## Cytochrome P450 superfamily protein (At2g12190) in Arabidopsis thaliana

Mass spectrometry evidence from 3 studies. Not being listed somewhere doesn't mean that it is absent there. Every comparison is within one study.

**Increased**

• pNHP1 line vs wild type — leaves of 28-day-old Arabidopsis thaliana plants — 2.2x (n=3)
• pNHP2 line vs wild type — leaves of 28-day-old Arabidopsis thaliana plants — 2.1x (n=3)

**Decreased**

• carbon starvation vs control with carbon — Arabidopsis thaliana Col-0 plants — 2x (n=4)

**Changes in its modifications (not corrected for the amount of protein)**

• K424 ubiquitination (K-ε-GG) (AT2G12190): dexamethasone (10 µM, 6 h, VND7 induction) vs mock, in VND7-VP16-GR line — 10-day-old Arabidopsis thaliana seedlings — quantified only in VND7 DEX (n=4)